# Danio rerio cirh1a, Cirrhosis, autosomal recessive 1A (Cirhin)

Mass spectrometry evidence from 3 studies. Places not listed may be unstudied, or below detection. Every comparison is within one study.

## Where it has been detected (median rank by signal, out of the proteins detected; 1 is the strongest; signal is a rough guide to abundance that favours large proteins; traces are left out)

  larva: #3600 of 6000 (1 study)
  larval trunk: #4000 of 5700 (1 study)
  embryo: #4700 of 7700 (1 study)